CYP4X1 Cytochrome P450 4X1, Homo sapiens

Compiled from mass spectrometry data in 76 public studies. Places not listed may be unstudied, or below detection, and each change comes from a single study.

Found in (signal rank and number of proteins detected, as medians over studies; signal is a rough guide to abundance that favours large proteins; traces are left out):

skull  rank 410 of 3300 (1 study)
patient-derived tumoroids  rank 750 of 6600 (1 study)
temporal artery  rank 1100 of 4200 (1 study)
occipital artery  rank 1200 of 4200 (1 study)
honeycomb cyst airway  rank 1300 of 3500 (1 study)
small airway  rank 1200 of 2600 (1 study)
meninges  rank 1400 of 3100 (1 study)
thoracic aorta  rank 2000 of 6800 (1 study)
induced hepatocytes  rank 2000 of 5900 (1 study)
Mast97 cells  rank 2600 of 8700 (1 study)
hepatic progenitor cells  rank 1600 of 3400 (1 study)
BEAS-2B cells  rank 1600 of 2500 (1 study)
olfactory mucosa  rank 1900 of 3300 (1 study)
mitral valve  rank 1800 of 3000 (1 study)
NCI-H660 cells  rank 3300 of 9500 (1 study)
skeletal muscle  rank 2500 of 5100 (1 study)
MDA-MB-468 cells  rank 3500 of 8800 (2 studies, 3300 to 3600)
prefrontal cortex  rank 3600 of 8500 (1 study)
bronchial epithelial cells  rank 2400 of 3700 (1 study)
aortic valve  rank 2500 of 3800 (1 study)
dentate gyrus  rank 2900 of 4900 (1 study)
iPSC-derived cortical neurons  rank 2800 of 4600 (1 study)
iPSC-derived neurons  rank 3700 of 7600 (2 studies, 3200 to 4100)
testis  rank 3200 of 5700 (1 study)
perirhinal cortex  rank 3100 of 4900 (1 study)
cerebral cortex  rank 3500 of 6200 (2 studies, 3400 to 3600)
prostate cancer organoids  rank 3800 of 7100 (1 study)
synovial fibroblasts  rank 3500 of 6000 (1 study)
colon organoids  rank 4100 of 7500 (1 study)
skin tumor  rank 3800 of 6500 (1 study)
TT cells  rank 4300 of 8100 (1 study)
pericytes  rank 4000 of 6500 (1 study)
HCT116 cells  rank 4200 of 7300 (2 studies, 2000 to 6500)
synovial membrane  rank 4100 of 7000 (1 study)
SW1463 cells  rank 4700 of 8600 (1 study)
pericytes (Homo sapiens with Severe acute respiratory syndrome coronavirus 2)  rank 4100 of 6500 (1 study)
hippocampal graft (Homo sapiens with Mus musculus)  rank 4400 of 7600 (1 study)
MCF10A cells  rank 4600 of 8300 (2 studies, 3800 to 5500)
ovarian tumor  rank 4100 of 6400 (1 study)
pericytes (Homo sapiens with Human immunodeficiency virus 1 with Severe acute respiratory syndrome coronavirus 2)  rank 4100 of 6500 (1 study)
HEK293 cells  rank 4400 of 7400 (10 studies, middle half 3300 to 5300)
lung  rank 5200 of 9800 (2 studies, 4900 to 5400)
breast tumor  rank 4300 of 6700 (1 study)
tumor  rank 4300 of 6200 (1 study)
T-REx-293 cells  rank 5600 of 8900 (1 study)
1321N1 cells  rank 6400 of 11000 (1 study)
MIA PaCa-2 cells  rank 5800 of 8600 (1 study)
MAST109 cells  rank 5800 of 8700 (1 study)
LS180 cells  rank 7400 of 11000 (1 study)

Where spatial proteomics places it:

endoplasmic reticulum  Flp-In 293 cells, iNeurons
nucleus (UniProt gives endoplasmic reticulum and microsome membrane)  NCI-H2009 cells

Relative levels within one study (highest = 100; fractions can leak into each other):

HCC70 cells 100, HCC1187 cells 21, HCC1937 cells 17, HCC1569 cells 15, down to SK-BR-3 cells 10
MDA-MB-468 cells 100, SUM185PE cells 16, HCC1937 cells 11, BT-549 cells 11, down to HCC2157 cells 9
TT cells 100, SU.86.86 cells 3, KYSE-270 cells 1
HuH-6 cells 100
Huh-6 cells 100

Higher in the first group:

surgically resected breast tissue from patients with triple-negative breast cancer | triple-negative breast tumor vs matched adjacent non-tumor tissue | 3.6x (n=9)
extracellular vesicles isolated from the interstitium of human colon tissue | colon tumour vs non-tumour mucosa | 4x (n=10)
10-week cortical organoids differentiated from human induced pluripotent stem cells vs human induced pluripotent stem cells (UCLiOO017-A-1 line) | cortical organoids (IDMA medium) vs undifferentiated iPSCs | quantified only in IDMA organoid (n=3)
10-week cortical organoids differentiated from human induced pluripotent stem cells vs human induced pluripotent stem cells (UCLiOO017-A-1 line) | cortical organoids (BrainPhys medium) vs undifferentiated iPSCs | quantified only in BrainPhys organoid (n=3)
induced hepatocytes differentiated from human iPSCs in culture vs human induced pluripotent stem cells | induced hepatocytes vs iPSCs, both control | 6.7x (n=5)
human iPSC-derived cells carrying doxycycline-inducible NGN2, cultured feeder-free | day 14 of neuronal induction vs undifferentiated iPSCs | quantified only in Day 14 neurons (n=3)
human KOLF2.1J iPSCs differentiated into neurons in culture | day 7 of neuronal differentiation vs undifferentiated iPSCs | 2.1x (n=5)
human KOLF2.1J iPSCs differentiated into neurons in culture | day 10 of neuronal differentiation vs undifferentiated iPSCs | 3.2x (n=5)
human KOLF2.1J iPSCs differentiated into neurons in culture | day 14 of neuronal differentiation vs undifferentiated iPSCs | 3.5x (n=5)
human KOLF2.1J iPSCs differentiated into neurons in culture | day 21 of neuronal differentiation vs undifferentiated iPSCs | 4.9x (n=5)
human KOLF2.1J iPSCs differentiated into neurons in culture | day 28 of neuronal differentiation vs undifferentiated iPSCs | 8.4x (n=5)
human Ff-I01 iPSCs differentiated into hepatocyte-like cells in 2D culture | day 7 of differentiation vs day 0 iPSCs | 1.9x (n=3)
human Ff-I01 iPSCs differentiated into hepatocyte-like cells in 2D culture | day 9 of differentiation vs day 0 iPSCs | 9x (n=3)
human Ff-I01 iPSCs differentiated into hepatocyte-like cells in 2D culture | day 11 of differentiation vs day 0 iPSCs | 26x (n=3)
human Ff-I01 iPSCs differentiated into hepatocyte-like cells in 2D culture | day 13 of differentiation vs day 0 iPSCs | 23x (n=3); this study has 2 more such comparisons
human MDA-MB-468 breast cancer cells | CD44 siRNA knockdown vs control | 1.3x (n=3)
human SH-SY5Y neuroblastoma cells | differentiation for 10 days vs undifferentiated, wild type | 2.1x (n=3)

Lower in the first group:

adrenal gland tissue from children | adrenocortical tumour vs normal adrenal tissue | 2.3x (n=32)
human Calu-3 lung adenocarcinoma cells | ancestral SARS-CoV-2 (3 days) vs not infected | 1.8x (n=3)
brain microvessels isolated from post-mortem human cortex | development group (neonates and infants) vs children and adults | 2.8x (n=10)
differentiated epithelial cells of human colon organoids grown in vitro vs stem cells of human colon organoids grown in vitro | differentiated cells vs stem cells | 3.6x (n=3)
goblet cells of human colon organoids grown in vitro vs stem cells of human colon organoids grown in vitro | goblet cells vs stem cells | 1.5x (n=3)
human HEK293 Flp-In T-REx cells with tetracycline-induced KRAS-APEX2 fusion | KRAS G13D vs wild-type KRAS expression | 1.6x (n=3)
human HEK293 cells grown on galactose medium | HA-tagged Orf9b expression vs mock, in TOM70 knockdown cells | quantified only in KD mock (n=4)
human HEK293 wild-type cells | hypoxia (1% O2, 1 week) vs normoxia (21% O2) | 1.6x (n=3)
mitoplasts from human HEK293 cells | ATPAF1, ATPAF2 and FMC1 triple knockout vs wild type | 1.9x (n=2)

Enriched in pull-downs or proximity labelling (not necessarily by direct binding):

Strep-Tactin pull-downs from human HEK293 Jump-In cells expressing Strep-HA tagged bait | SLC6A8 wild-type pull-down vs GFP alone | quantified only in SLC6A8 WT (n=2)
streptavidin pull-downs of biotinylated proteins from human HEK293 T-REx cells expressing miniTurboID-V5 | PRICKLE2 miniTurboID vs miniTurboID alone | 4.1x (n=5)

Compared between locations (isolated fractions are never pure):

cortical brain tissue of healthy adult humans | isolated cerebral vessels vs bulk cortical tissue | 8.8x higher (n=4)
laser-microdissected epithelial cells from human fallopian tube lesions and high-grade serous carcinoma | FOXJ1-positive vs FOXJ1-negative epithelium | 2.2x higher (n=25)
Homo sapiens | fibroblast-like synoviocytes vs mesenchymal stromal cells | quantified only in FLS (n=5)

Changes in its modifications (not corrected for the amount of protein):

S241 phosphorylation (Q8N118): human liver cancer cells | PIM3 overexpression vs control | 1.8x higher (n=3)